At3g19120, AT3g19120/MVI11_3, Arabidopsis thaliana

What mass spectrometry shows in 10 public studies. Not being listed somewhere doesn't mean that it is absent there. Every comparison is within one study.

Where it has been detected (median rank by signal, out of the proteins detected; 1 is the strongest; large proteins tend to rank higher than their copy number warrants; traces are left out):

• seed	no. 3500 of 7800 (1 study)
• whole plant	no. 4800 of 8400 (2 studies, 4400 to 5200)
• root	no. 4500 of 7300 (2 studies, 4500 to 4600)

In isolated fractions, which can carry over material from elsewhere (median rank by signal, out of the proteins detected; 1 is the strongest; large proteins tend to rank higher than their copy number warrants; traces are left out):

• inflorescence, nuclei-enriched extract	no. 760 of 3200 (1 study)

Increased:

• 150 mM NaCl for 2 days vs untreated, in Col-0 [seedlings of Arabidopsis thaliana Col-0]: 2.9× (n=3)

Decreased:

• Cvi-0 vs Col-0, imbibed seeds, monosomal fraction [seeds of Arabidopsis thaliana accession Cvi-0 vs seeds of Arabidopsis thaliana accession Col-0]: 4.1× (n=3)

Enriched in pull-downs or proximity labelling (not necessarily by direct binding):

• TRB1-GFP pull-down vs EDS1-GFP background control [anti-GFP pull-downs from nuclei-enriched extracts of leaves of transgenic Arabidopsis thaliana plants]: 3.3× (n=3)
• TRB3-GFP pull-down vs EDS1-GFP background control [anti-GFP pull-downs from nuclei-enriched extracts of leaves of transgenic Arabidopsis thaliana plants]: 2.7× (n=3)
• CHR4 pull-down vs YFP alone [GFP-trap pull-downs from nuclei of Arabidopsis thaliana shoot tissue]: 6.8× (n=3)